**Interfascicular matrix versus fascicles in human Achilles tendon from old donors**

The interfascicular matrix and the collagen fascicles it surrounds were laser-microdissected from Achilles tendons of donors aged 72 to 94 and compared by label-free LC-MS/MS. The Achilles tendon stores elastic energy, and its interfascicular matrix is thought to be specialised for this role and to change with ageing.

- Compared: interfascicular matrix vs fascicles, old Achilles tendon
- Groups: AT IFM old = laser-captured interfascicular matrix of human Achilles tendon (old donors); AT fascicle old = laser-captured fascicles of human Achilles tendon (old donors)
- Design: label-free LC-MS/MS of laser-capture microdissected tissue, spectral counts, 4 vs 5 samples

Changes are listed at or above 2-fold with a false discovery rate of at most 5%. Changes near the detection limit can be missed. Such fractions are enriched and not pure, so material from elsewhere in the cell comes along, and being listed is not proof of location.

Of 243 proteins tested, 19 were higher and none lower in “AT IFM old” than in “AT fascicle old”.

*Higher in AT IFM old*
{"Gene name": "LMNA", "Accession": "P02545", "Name": "Prelamin-A/C", "Factor": "23-fold", "Consistent replicates": "4/4"}
{"Gene name": "AHNAK", "Accession": "Q09666", "Name": "Neuroblast differentiation-associated protein AHNAK", "Factor": "17-fold", "Consistent replicates": "4/4"}
{"Gene name": "FN1", "Accession": "P02751", "Name": "Fibronectin", "Factor": "8.2-fold", "Consistent replicates": "4/4"}
{"Gene name": "TGFBI", "Accession": "Q15582", "Name": "Transforming growth factor-beta-induced protein ig-h3", "Factor": "7.4-fold", "Consistent replicates": "4/4"}
{"Gene name": "ANXA2", "Accession": "P07355", "Name": "Annexin A2", "Factor": "6.7-fold", "Consistent replicates": "4/4"}
{"Gene name": "PKM", "Accession": "P14618", "Name": "Pyruvate kinase PKM", "Factor": "5.8-fold", "Consistent replicates": "4/4"}
{"Gene name": "VIM", "Accession": "P08670", "Name": "Vimentin", "Factor": "5.3-fold", "Consistent replicates": "4/4"}
{"Gene name": "GSN", "Accession": "P06396", "Name": "Gelsolin", "Factor": "4.3-fold", "Consistent replicates": "4/4"}
{"Gene name": "ACTB", "Accession": "P60709", "Name": "Actin, cytoplasmic 1", "Factor": "4.1-fold", "Consistent replicates": "4/4"}
{"Gene name": "H4C1", "Accession": "P62805", "Name": "Histone H4", "Factor": "4-fold", "Consistent replicates": "4/4"}
{"Gene name": "FBN1", "Accession": "P35555", "Name": "Fibrillin-1", "Factor": "3.5-fold", "Consistent replicates": "4/4"}
{"Gene name": "COL6A2", "Accession": "P12110", "Name": "Collagen alpha-2(VI) chain", "Factor": "2.2-fold", "Consistent replicates": "4/4"}

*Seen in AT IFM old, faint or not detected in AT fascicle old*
{"Gene": "HSPG2", "Accession": "P98160", "Protein name": "Basement membrane-specific heparan sulfate proteoglycan core protein", "Replicates detected": "4/4"}
{"Gene": "MYH9", "Accession": "P35579", "Protein name": "Myosin-9", "Replicates detected": "3/4"}
{"Gene": "FLNA", "Accession": "P21333", "Protein name": "Filamin-A", "Replicates detected": "4/4"}
{"Gene": "ANXA1", "Accession": "P04083", "Protein name": "Annexin A1", "Replicates detected": "4/4"}
{"Gene": "PRDX1", "Accession": "Q06830", "Protein name": "Peroxiredoxin-1", "Replicates detected": "4/4"}
{"Gene": "LAMB2", "Accession": "P55268", "Protein name": "Laminin subunit beta-2", "Replicates detected": "4/4"}
{"Gene": "TPM4", "Accession": "P67936", "Protein name": "Tropomyosin alpha-4 chain", "Replicates detected": "4/4"}

All differences are higher in the interfascicular matrix, dominated by cytoskeletal and nuclear proteins (lamin A/C, AHNAK, vimentin, actin, myosin-9, filamin-A) that reflect its greater cellularity. Matrix proteins fibronectin, TGFBI, fibrillin-1, perlecan and laminin beta-2 are also higher, and several proteins were detected only in the interfascicular matrix.